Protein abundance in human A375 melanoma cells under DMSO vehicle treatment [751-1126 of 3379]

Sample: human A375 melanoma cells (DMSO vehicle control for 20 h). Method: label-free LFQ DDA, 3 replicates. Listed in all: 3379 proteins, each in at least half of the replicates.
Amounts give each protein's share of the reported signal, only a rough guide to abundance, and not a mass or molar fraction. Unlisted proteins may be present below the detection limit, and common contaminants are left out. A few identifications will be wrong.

751. FUBP3 (Far upstream element-binding protein 3)	0.021%
752. RAB10 (Ras-related protein Rab-10)	0.021%
753. GOT1 (Aspartate aminotransferase, cytoplasmic)	0.021%
754. SRSF2 (Serine/arginine-rich splicing factor 2)	0.021%
755. PGRMC1 (Membrane-associated progesterone receptor component 1)	0.021%
756. SEPTIN7 (Septin-7)	0.021%
757. UBAP2L (Ubiquitin-associated protein 2-like)	0.021%
758. ME2 (NAD-dependent malic enzyme, mitochondrial)	0.021%
759. DDX42 (ATP-dependent RNA helicase DDX42)	0.021%
760. AHSA1 (Activator of 90 kDa heat shock protein ATPase homolog 1)	0.021%
761. ERAP1 (Endoplasmic reticulum aminopeptidase 1)	0.021%
762. CKAP5 (Cytoskeleton-associated protein 5)	0.021%
763. OGDH (2-oxoglutarate dehydrogenase complex component E1)	0.021%
764. TRMT10C (tRNA methyltransferase 10 homolog C)	0.021%
765. PELP1 (Proline-, glutamic acid- and leucine-rich protein 1)	0.021%
766. B4DLN1 (Mitochondrial dicarboxylate carrier)	0.021%
767. WDR11 (WD repeat-containing protein 11)	0.021%
768. HSD17B12 (Very-long-chain 3-oxoacyl-CoA reductase)	0.021%
769. TRA2B (Transformer-2 protein homolog beta)	0.021%
770. TMED10 (Transmembrane emp24 domain-containing protein 10)	0.021%
771. ACO2 (Aconitate hydratase, mitochondrial)	0.021%
772. IGF2BP3 (Insulin-like growth factor 2 mRNA-binding protein 3)	0.021%
773. AFG3L2 (Mitochondrial inner membrane m-AAA protease component AFG3L2)	0.021%
774. MCAM (Cell surface glycoprotein MUC18)	0.021%
775. NOLC1 (Nucleolar and coiled-body phosphoprotein 1)	0.021%
776. ATXN2L (Ataxin-2-like protein)	0.021%
777. GSN (Gelsolin)	0.021%
778. SRP68 (Signal recognition particle subunit SRP68)	0.02%
779. PAGE5 (P antigen family member 5)	0.02%
780. HPCAL1/HPCA (Hippocalcin-like protein 1)	0.02%
781. PSMD8 (26S proteasome non-ATPase regulatory subunit 8)	0.02%
782. TMEM33 (Transmembrane protein 33)	0.02%
783. CEBPZ (CCAAT/enhancer-binding protein zeta)	0.02%
784. AP2A1 (AP-2 complex subunit alpha-1)	0.02%
785. SNRPE (Small nuclear ribonucleoprotein E)	0.02%
786. HK1 (Hexokinase-1)	0.02%
787. PSME3 (Proteasome activator complex subunit 3)	0.02%
788. AGPS (Alkyldihydroxyacetonephosphate synthase, peroxisomal)	0.02%
789. PSMC3 (26S proteasome regulatory subunit 6A)	0.02%
790. ALDH9A1 (4-trimethylaminobutyraldehyde dehydrogenase)	0.02%
791. HMGA2 (High mobility group protein HMGI-C)	0.02%
792. ARPC4 (Actin-related protein 2/3 complex subunit 4)	0.02%
793. PNP (Purine nucleoside phosphorylase)	0.02%
794. COLGALT1 (Procollagen galactosyltransferase 1)	0.02%
795. BZW2 (eIF5-mimic protein 1)	0.02%
796. MAPRE1 (Microtubule-associated protein RP/EB family member 1)	0.02%
797. YTHDF3 (YTH domain-containing family protein 3)	0.02%
798. RTCB (RNA-splicing ligase RtcB homolog)	0.02%
799. ABCF1 (ATP-binding cassette sub-family F member 1)	0.02%
800. DDX47 (Probable ATP-dependent RNA helicase DDX47)	0.02%
801. NUP205 (Nuclear pore complex protein Nup205)	0.02%
802. NOC3L (Nucleolar complex protein 3 homolog)	0.02%
803. TOMM22 (Mitochondrial import receptor subunit TOM22 homolog)	0.019%
804. ARPC3 (Actin-related protein 2/3 complex subunit 3)	0.019%
805. SEC22B (Vesicle-trafficking protein SEC22b)	0.019%
806. DCPS (m7GpppX diphosphatase)	0.019%
807. MAP1B (Microtubule-associated protein 1B)	0.019%
808. PNPT1 (Polyribonucleotide nucleotidyltransferase 1, mitochondrial)	0.019%
809. DCTN2 (Dynactin subunit 2)	0.019%
810. CNDP2 (Cytosolic non-specific dipeptidase)	0.019%
811. ZFR (Zinc finger RNA-binding protein)	0.019%
812. UBTF (Nucleolar transcription factor 1)	0.019%
813. GBE1 (1,4-alpha-glucan-branching enzyme)	0.019%
814. SSBP1 (Single-stranded DNA-binding protein, mitochondrial)	0.019%
815. CYFIP1 (Cytoplasmic FMR1-interacting protein 1)	0.019%
816. ITGA6 (Integrin alpha-6)	0.019%
817. GLRX3 (Glutaredoxin-3)	0.019%
818. CD109 (CD109 antigen)	0.019%
819. VDAC2 (Non-selective voltage-gated ion channel VDAC2)	0.019%
820. PPA1 (Inorganic pyrophosphatase)	0.019%
821. NDUFS3 (NADH dehydrogenase [ubiquinone] iron-sulfur protein 3, mitochondrial)	0.019%
822. EIF3J (Eukaryotic translation initiation factor 3 subunit J)	0.019%
823. CYC1 (Cytochrome c1, heme protein, mitochondrial)	0.019%
824. ADSL (Adenylosuccinate lyase)	0.019%
825. CAPN1 (Calpain-1 catalytic subunit)	0.019%
826. LRRC47 (Leucine-rich repeat-containing protein 47)	0.019%
827. TARDBP (TAR DNA-binding protein 43)	0.019%
828. PSMD14 (26S proteasome non-ATPase regulatory subunit 14)	0.019%
829. FARSA (Phenylalanine--tRNA ligase alpha subunit)	0.019%
830. SART1 (U4/U6.U5 tri-snRNP-associated protein 1)	0.018%
831. RBM28 (RNA-binding protein 28)	0.018%
832. MSH6 (DNA mismatch repair protein Msh6)	0.018%
833. CPOX (Oxygen-dependent coproporphyrinogen-III oxidase, mitochondrial)	0.018%
834. PSMB3 (Proteasome subunit beta type-3)	0.018%
835. USO1 (General vesicular transport factor p115)	0.018%
836. GSTK1 (Glutathione S-transferase kappa 1)	0.018%
837. RPL39P5/RPL39 (Putative ribosomal protein eL39-like 5)	0.018%
838. PITRM1 (Presequence protease, mitochondrial)	0.018%
839. CTSD (Cathepsin D)	0.018%
840. NAXE (NAD(P)H-hydrate epimerase)	0.018%
841. RRP9 (U3 small nucleolar RNA-interacting protein 2)	0.018%
842. H1-0 (Histone H1.0)	0.018%
843. EIF3K (Eukaryotic translation initiation factor 3 subunit K)	0.018%
844. CAT (Catalase)	0.018%
845. ERH (Enhancer of rudimentary homolog)	0.018%
846. CLTA (Clathrin light chain A)	0.018%
847. PAFAH1B1 (Platelet-activating factor acetylhydrolase IB subunit beta)	0.018%
848. RPS28 (Small ribosomal subunit protein eS28)	0.018%
849. ITGA3 (Integrin alpha-3)	0.018%
850. MOGS (Mannosyl-oligosaccharide glucosidase)	0.018%
851. LMAN2 (Vesicular integral-membrane protein VIP36)	0.018%
852. DCTN1 (Dynactin subunit 1)	0.018%
853. EMD (Emerin)	0.018%
854. BAZ1B (Tyrosine-protein kinase BAZ1B)	0.018%
855. CT45A10/CT45A7/CT45A5/… (Cancer/testis antigen family 45 member A10)	0.018%
856. CUL4B (Cullin-4B)	0.018%
857. PSMB7 (Proteasome subunit beta type-7)	0.018%
858. PCK2 (Phosphoenolpyruvate carboxykinase [GTP], mitochondrial)	0.018%
859. XPOT (Exportin-T)	0.018%
860. ANXA11 (Annexin A11)	0.018%
861. FDPS (Farnesyl pyrophosphate synthase)	0.017%
862. DDX19A (ATP-dependent RNA helicase DDX19A)	0.017%
863. ERP29 (Endoplasmic reticulum resident protein 29)	0.017%
864. ERP44 (Endoplasmic reticulum resident protein 44)	0.017%
865. A0A1W2PNV4 (Actin-related protein 2/3 complex subunit 1A)	0.017%
866. GLO1 (Lactoylglutathione lyase)	0.017%
867. ATP1B3 (Sodium/potassium-transporting ATPase subunit beta-3)	0.017%
868. PDS5A (Sister chromatid cohesion protein PDS5 homolog A)	0.017%
869. NMT1 (Glycylpeptide N-tetradecanoyltransferase 1)	0.017%
870. ATP5MG (ATP synthase F(0) complex subunit g, mitochondrial)	0.017%
871. CAPZA2 (F-actin-capping protein subunit alpha-2)	0.017%
872. PRKAR2A (cAMP-dependent protein kinase type II-alpha regulatory subunit)	0.017%
873. EIF4G2 (Eukaryotic translation initiation factor 4 gamma 2)	0.017%
874. SCRN1 (Secernin-1)	0.017%
875. TIMM44 (Mitochondrial import inner membrane translocase subunit TIM44)	0.017%
876. UBE2V2 (Ubiquitin-conjugating enzyme E2 variant 2)	0.017%
877. NDUFA9 (NADH dehydrogenase [ubiquinone] 1 alpha subcomplex subunit 9, mitochondrial)	0.017%
878. S100A16 (Protein S100-A16)	0.017%
879. CAVIN3 (Caveolae-associated protein 3)	0.017%
880. UTP14A (U3 small nucleolar RNA-associated protein 14 homolog A)	0.017%
881. PYGL (Glycogen phosphorylase, liver form)	0.017%
882. PDLIM1 (PDZ and LIM domain protein 1)	0.017%
883. SEC61B (Protein transport protein Sec61 subunit beta)	0.017%
884. SOD1 (Superoxide dismutase [Cu-Zn])	0.017%
885. TBCA (Tubulin-specific chaperone A)	0.017%
886. SURF4 (Surfeit locus protein 4)	0.017%
887. SART3 (Spliceosome associated factor 3, U4/U6 recycling protein)	0.017%
888. SLC25A13 (Electrogenic aspartate/glutamate antiporter SLC25A13, mitochondrial)	0.017%
889. CHTOP (Chromatin target of PRMT1 protein)	0.017%
890. FKBP1A (Peptidyl-prolyl cis-trans isomerase FKBP1A)	0.016%
891. COX6C (Cytochrome c oxidase subunit 6C)	0.016%
892. EMG1 (Ribosomal RNA small subunit methyltransferase NEP1)	0.016%
893. U2SURP (U2 snRNP-associated SURP motif-containing protein)	0.016%
894. GLS (Glutaminase kidney isoform, mitochondrial)	0.016%
895. EXOSC10 (Exosome complex component 10)	0.016%
896. ECH1 (Delta(3,5)-Delta(2,4)-dienoyl-CoA isomerase, mitochondrial)	0.016%
897. DLAT (Dihydrolipoyllysine-residue acetyltransferase component of pyruvate dehydrogenase complex, mitochondrial)	0.016%
898. PSMB4 (Proteasome subunit beta type-4)	0.016%
899. ERLIN2 (Erlin-2)	0.016%
900. CBR1 (Carbonyl reductase [NADPH] 1)	0.016%
901. GNG12 (Guanine nucleotide-binding protein G(I)/G(S)/G(O) subunit gamma-12)	0.016%
902. SAMM50 (Sorting and assembly machinery component 50 homolog)	0.016%
903. PRRC2C (Protein PRRC2C)	0.016%
904. TMX1 (Thioredoxin-related transmembrane protein 1)	0.016%
905. NOP16 (Nucleolar protein 16)	0.016%
906. L1CAM (Neural cell adhesion molecule L1)	0.016%
907. PRMT5 (Protein arginine N-methyltransferase 5)	0.016%
908. PSMD4 (26S proteasome non-ATPase regulatory subunit 4)	0.016%
909. PLS3 (Plastin-3)	0.016%
910. NCBP1 (Nuclear cap-binding protein subunit 1)	0.016%
911. BOP1 (Ribosome biogenesis protein BOP1)	0.016%
912. SFXN3 (Sideroflexin-3)	0.016%
913. RBM25 (RNA-binding protein 25)	0.016%
914. ACTL6A (Actin-like protein 6A)	0.016%
915. UMPS (Uridine 5'-monophosphate synthase)	0.016%
916. CTSC (Dipeptidyl peptidase 1)	0.016%
917. RNH1 (Ribonuclease inhibitor)	0.016%
918. VDAC3 (Non-selective voltage-gated ion channel VDAC3)	0.016%
919. EIF2B1 (Translation initiation factor eIF2B subunit alpha)	0.016%
920. WDR36 (WD repeat-containing protein 36)	0.015%
921. DPM1 (Dolichol-phosphate mannosyltransferase subunit 1)	0.015%
922. ABCF2 (ATP-binding cassette sub-family F member 2)	0.015%
923. ESYT2 (Extended synaptotagmin-2)	0.015%
924. RBM12 (RNA-binding protein 12)	0.015%
925. S100A13 (Protein S100-A13)	0.015%
926. HINT1 (Adenosine 5'-monophosphoramidase HINT1)	0.015%
927. EIF1AX/EIF1AY (Eukaryotic translation initiation factor 1A, X-chromosomal)	0.015%
928. NCAPD2 (Condensin complex subunit 1)	0.015%
929. GPRC5A (Retinoic acid-induced protein 3)	0.015%
930. SNX2 (Sorting nexin-2)	0.015%
931. SNRPF (Small nuclear ribonucleoprotein F)	0.015%
932. CSNK2B (Casein kinase II subunit beta)	0.015%
933. GLG1 (Golgi apparatus protein 1)	0.015%
934. PABPN1 (Polyadenylate-binding protein 2)	0.015%
935. PWP2 (Periodic tryptophan protein 2 homolog)	0.015%
936. SMS (Spermine synthase)	0.015%
937. IDH3B (Isocitrate dehydrogenase [NAD] subunit beta, mitochondrial)	0.015%
938. ZNF326 (DBIRD complex subunit ZNF326)	0.015%
939. CD59 (CD59 glycoprotein)	0.015%
940. NOL6 (Nucleolar protein 6)	0.015%
941. GPD2 (Glycerol-3-phosphate dehydrogenase, mitochondrial)	0.015%
942. EIF5B (Eukaryotic translation initiation factor 5B)	0.015%
943. S100A4 (Protein S100-A4)	0.015%
944. BZW1 (eIF5-mimic protein 2)	0.015%
945. ZNF207 (BUB3-interacting and GLEBS motif-containing protein ZNF207)	0.015%
946. RTTN (Rotatin)	0.015%
947. RBM8A (RNA-binding protein 8A)	0.015%
948. RAB13 (Ras-related protein Rab-13)	0.015%
949. COPE (Coatomer subunit epsilon)	0.015%
950. NDUFS2 (NADH dehydrogenase [ubiquinone] iron-sulfur protein 2, mitochondrial)	0.015%
951. PLOD1 (Procollagen-lysine,2-oxoglutarate 5-dioxygenase 1)	0.015%
952. AP1M1 (AP-1 complex subunit mu-1)	0.015%
953. RAB1B (Ras-related protein Rab-1B)	0.015%
954. NSFL1C (NSFL1 cofactor p47)	0.014%
955. NOMO3/NOMO2 (BOS complex subunit NOMO3)	0.014%
956. SRP72 (Signal recognition particle subunit SRP72)	0.014%
957. SQSTM1 (Sequestosome-1)	0.014%
958. GDI1 (Rab GDP dissociation inhibitor alpha)	0.014%
959. MRPS16 (Small ribosomal subunit protein bS16m)	0.014%
960. PAFAH1B2 (Platelet-activating factor acetylhydrolase IB subunit alpha2)	0.014%
961. NUP214 (Nuclear pore complex protein Nup214)	0.014%
962. LUC7L3 (Luc7-like protein 3)	0.014%
963. DNAJA1 (DnaJ homolog subfamily A member 1)	0.014%
964. ELOB (Elongin-B)	0.014%
965. PSMB6 (Proteasome subunit beta type-6)	0.014%
966. ECI1 (Enoyl-CoA delta isomerase 1, mitochondrial)	0.014%
967. TOMM40 (Mitochondrial import receptor subunit TOM40 homolog)	0.014%
968. CARS1 (Cysteine--tRNA ligase, cytoplasmic)	0.014%
969. SLIRP (SRA stem-loop-interacting RNA-binding protein, mitochondrial)	0.014%
970. GNB2 (Guanine nucleotide-binding protein G(I)/G(S)/G(T) subunit beta-2)	0.014%
971. SCAMP3 (Secretory carrier-associated membrane protein 3)	0.014%
972. POP1 (Ribonucleases P/MRP protein subunit POP1)	0.014%
973. TOMM34 (Mitochondrial import receptor subunit TOM34)	0.014%
974. DDX54 (ATP-dependent RNA helicase DDX54)	0.014%
975. TOR1AIP1 (Torsin-1A-interacting protein 1)	0.014%
976. PRPF31 (U4/U6 small nuclear ribonucleoprotein Prp31)	0.014%
977. SLC25A11 (Mitochondrial 2-oxoglutarate/malate carrier protein)	0.014%
978. KPNA2 (Importin subunit alpha-1)	0.014%
979. EDC4 (Enhancer of mRNA-decapping protein 4)	0.014%
980. LBR (Delta(14)-sterol reductase LBR)	0.014%
981. POLR2B (DNA-directed RNA polymerase II subunit RPB2)	0.014%
982. HM13 (Signal peptide peptidase)	0.014%
983. STOM (Stomatin)	0.014%
984. GET3 (ATPase GET3)	0.014%
985. DDX23 (Probable ATP-dependent RNA helicase DDX23)	0.014%
986. PDCD6 (Programmed cell death protein 6)	0.014%
987. LAMB1 (Laminin subunit beta-1)	0.014%
988. CNN3 (Calponin-3)	0.014%
989. ZMPSTE24 (CAAX prenyl protease 1 homolog)	0.014%
990. METAP2 (Methionine aminopeptidase 2)	0.014%
991. ACAA2 (3-ketoacyl-CoA thiolase, mitochondrial)	0.014%
992. TTLL12 (Tubulin--tyrosine ligase-like protein 12)	0.013%
993. PSPC1 (Paraspeckle component 1)	0.013%
994. CAST (Calpastatin)	0.013%
995. LASP1 (LIM and SH3 domain protein 1)	0.013%
996. TM9SF3 (Transmembrane 9 superfamily member 3)	0.013%
997. LAMP1 (Lysosome-associated membrane glycoprotein 1)	0.013%
998. XPNPEP1 (Xaa-Pro aminopeptidase 1)	0.013%
999. MTDH (Protein LYRIC)	0.013%
1000. BCCIP (BRCA2 and CDKN1A-interacting protein)	0.013%
1001. CERS2 (Ceramide synthase 2)	0.013%
1002. FKBP3 (Peptidyl-prolyl cis-trans isomerase FKBP3)	0.013%
1003. SMU1 (WD40 repeat-containing protein SMU1)	0.013%
1004. UBE2M (NEDD8-conjugating enzyme Ubc12)	0.013%
1005. MYG1 (MYG1 exonuclease)	0.013%
1006. PYCR2 (Pyrroline-5-carboxylate reductase 2)	0.013%
1007. PRPF4 (U4/U6 small nuclear ribonucleoprotein Prp4)	0.013%
1008. PGLS (6-phosphogluconolactonase)	0.013%
1009. HADH (Hydroxyacyl-coenzyme A dehydrogenase, mitochondrial)	0.013%
1010. PEBP1 (Phosphatidylethanolamine-binding protein 1)	0.013%
1011. BYSL (Bystin)	0.013%
1012. NDUFA13 (NADH dehydrogenase [ubiquinone] 1 alpha subcomplex subunit 13)	0.013%
1013. SF3A2 (Splicing factor 3A subunit 2)	0.013%
1014. TRAM1 (Translocating chain-associated membrane protein 1)	0.013%
1015. KPNA6 (Importin subunit alpha-7)	0.013%
1016. U2AF1 (Splicing factor U2AF 35 kDa subunit)	0.013%
1017. HMGB3 (High mobility group protein B3)	0.013%
1018. PSPH (Phosphoserine phosphatase)	0.013%
1019. TPP2 (Tripeptidyl-peptidase 2)	0.013%
1020. AIMP1 (Aminoacyl tRNA synthase complex-interacting multifunctional protein 1)	0.013%
1021. DDX39A (ATP-dependent RNA helicase DDX39A)	0.013%
1022. NOP9 (Nucleolar protein 9)	0.013%
1023. DIS3 (Exosome complex exonuclease RRP44)	0.013%
1024. TIMM50 (Mitochondrial import inner membrane translocase subunit TIM50)	0.013%
1025. KPNA4 (Importin subunit alpha-3)	0.013%
1026. RANBP1 (Ran-specific GTPase-activating protein)	0.013%
1027. SLC25A1 (Tricarboxylate transport protein, mitochondrial)	0.013%
1028. AP1G1 (AP-1 complex subunit gamma-1)	0.013%
1029. RALA (Ras-related protein Ral-A)	0.013%
1030. DIDO1 (Death-inducer obliterator 1)	0.013%
1031. MGST1 (Microsomal glutathione S-transferase 1)	0.013%
1032. BLMH (Bleomycin hydrolase)	0.013%
1033. EIF2AK2 (Interferon-induced, double-stranded RNA-activated protein kinase)	0.013%
1034. SBDS (Ribosome maturation protein SBDS)	0.013%
1035. TBL3 (Transducin beta-like protein 3)	0.013%
1036. MCTS1 (Malignant T-cell-amplified sequence 1)	0.012%
1037. SEC23B (Protein transport protein Sec23B)	0.012%
1038. SH3BGRL3 (SH3 domain-binding glutamic acid-rich-like protein 3)	0.012%
1039. HK2 (Hexokinase-2)	0.012%
1040. DUT (Deoxyuridine 5'-triphosphate nucleotidohydrolase, mitochondrial)	0.012%
1041. ABHD14B (Putative protein-lysine deacylase ABHD14B)	0.012%
1042. PPP3CA (Protein phosphatase 3 catalytic subunit alpha)	0.012%
1043. SORD (Sorbitol dehydrogenase)	0.012%
1044. BMS1 (Ribosome biogenesis protein BMS1 homolog)	0.012%
1045. RPF2 (Ribosome production factor 2 homolog)	0.012%
1046. ZRANB2 (Zinc finger Ran-binding domain-containing protein 2)	0.012%
1047. TPM2 (Tropomyosin beta chain)	0.012%
1048. SEC31A (Protein transport protein Sec31A)	0.012%
1049. UBXN1 (UBX domain-containing protein 1)	0.012%
1050. COPS3 (COP9 signalosome complex subunit 3)	0.012%
1051. DNAJC7 (DnaJ homolog subfamily C member 7)	0.012%
1052. NDUFA4 (Cytochrome c oxidase subunit NDUFA4)	0.012%
1053. ATP5MK (ATP synthase F(0) complex subunit k, mitochondrial)	0.012%
1054. EIF5 (Eukaryotic translation initiation factor 5)	0.012%
1055. RPRD1B (Regulation of nuclear pre-mRNA domain-containing protein 1B)	0.012%
1056. SEC13 (Protein SEC13 homolog)	0.012%
1057. GRPEL1 (GrpE protein homolog 1, mitochondrial)	0.012%
1058. SSR1 (Translocon-associated protein subunit alpha)	0.012%
1059. SUCLG1 (Succinate--CoA ligase [ADP/GDP-forming] subunit alpha, mitochondrial)	0.012%
1060. SKP1 (S-phase kinase-associated protein 1)	0.012%
1061. RAB8A (Ras-related protein Rab-8A)	0.012%
1062. COX5A (Cytochrome c oxidase subunit 5A, mitochondrial)	0.012%
1063. IFI16 (Gamma-interferon-inducible protein 16)	0.012%
1064. SAFB (Scaffold attachment factor B1)	0.012%
1065. ILVBL (2-hydroxyacyl-CoA lyase 2)	0.012%
1066. AIMP2 (Aminoacyl tRNA synthase complex-interacting multifunctional protein 2)	0.012%
1067. PTGES3 (Prostaglandin E synthase 3)	0.012%
1068. DDX56 (Probable ATP-dependent RNA helicase DDX56)	0.012%
1069. HIBADH (3-hydroxyisobutyrate dehydrogenase, mitochondrial)	0.012%
1070. SRM (Spermidine synthase)	0.012%
1071. ARHGAP18 (Rho GTPase-activating protein 18)	0.012%
1072. GNL2 (Nucleolar GTP-binding protein 2)	0.012%
1073. NIT2 (Omega-amidase NIT2)	0.012%
1074. NDUFV1 (NADH dehydrogenase [ubiquinone] flavoprotein 1, mitochondrial)	0.012%
1075. AGK (Acylglycerol kinase, mitochondrial)	0.012%
1076. GALNT2 (Polypeptide N-acetylgalactosaminyltransferase 2)	0.012%
1077. PMPCA (Mitochondrial-processing peptidase subunit alpha)	0.012%
1078. WDR18 (WD repeat-containing protein 18)	0.012%
1079. THOC2 (THO complex subunit 2)	0.012%
1080. OSBP (Oxysterol-binding protein 1)	0.012%
1081. USP39 (Ubiquitin carboxyl-terminal hydrolase 39)	0.012%
1082. SRP54 (Signal recognition particle subunit SRP54)	0.012%
1083. SRI (Sorcin)	0.012%
1084. HOOK3 (Protein Hook homolog 3)	0.012%
1085. DECR1 (2,4-dienoyl-CoA reductase [(3E)-enoyl-CoA-producing], mitochondrial)	0.012%
1086. RBM10 (RNA-binding protein 10)	0.012%
1087. BANF1 (Barrier-to-autointegration factor)	0.012%
1088. TIPRL (TIP41-like protein)	0.012%
1089. DBNL (Drebrin-like protein)	0.012%
1090. SRRM2 (Serine/arginine repetitive matrix protein 2)	0.012%
1091. EFHD2 (EF-hand domain-containing protein D2)	0.012%
1092. SEPTIN11 (Septin-11)	0.012%
1093. CNPY2 (Protein canopy homolog 2)	0.012%
1094. RDX (Radixin)	0.012%
1095. TMEM109 (Voltage-gated monoatomic cation channel TMEM109)	0.012%
1096. COASY (Bifunctional coenzyme A synthase)	0.012%
1097. WBP11 (WW domain-binding protein 11)	0.012%
1098. CLINT1 (Clathrin interactor 1)	0.012%
1099. UBQLN1 (Ubiquilin-1)	0.012%
1100. SLC25A4 (ADP/ATP translocase 1)	0.012%
1101. NIFK (MKI67 FHA domain-interacting nucleolar phosphoprotein)	0.012%
1102. OXSR1 (Serine/threonine-protein kinase OSR1)	0.012%
1103. USP10 (Ubiquitin carboxyl-terminal hydrolase 10)	0.011%
1104. ROCK2 (Rho-associated protein kinase 2)	0.011%
1105. SERPINB6 (Serpin B6)	0.011%
1106. G3BP2 (Ras GTPase-activating protein-binding protein 2)	0.011%
1107. COPS2 (COP9 signalosome complex subunit 2)	0.011%
1108. CMPK1 (UMP-CMP kinase)	0.011%
1109. WDR12 (Ribosome biogenesis protein WDR12)	0.011%
1110. NUP98 (Nuclear pore complex protein Nup98-Nup96)	0.011%
1111. RTRAF (RNA transcription, translation and transport factor protein)	0.011%
1112. PRPF3 (U4/U6 small nuclear ribonucleoprotein Prp3)	0.011%
1113. CLUH (Clustered mitochondria protein homolog)	0.011%
1114. MACF1 (Microtubule-actin cross-linking factor 1, isoforms 1/2/3/4/5)	0.011%
1115. RPL36A/RPL36AL (Large ribosomal subunit protein eL42)	0.011%
1116. CDV3 (Protein CDV3 homolog)	0.011%
1117. AIP (AH receptor-interacting protein)	0.011%
1118. TOP2A (DNA topoisomerase 2-alpha)	0.011%
1119. CISD2 (CDGSH iron-sulfur domain-containing protein 2)	0.011%
1120. UBA6 (Ubiquitin-like modifier-activating enzyme 6)	0.011%
1121. CHORDC1 (Cysteine and histidine-rich domain-containing protein 1)	0.011%
1122. GLOD4 (Glyoxalase domain-containing protein 4)	0.011%
1123. DSTN (Destrin)	0.011%
1124. NHP2 (H/ACA ribonucleoprotein complex subunit 2)	0.011%
1125. PITPNB (Phosphatidylinositol transfer protein beta isoform)	0.011%
1126. NUTF2 (Nuclear transport factor 2)	0.011%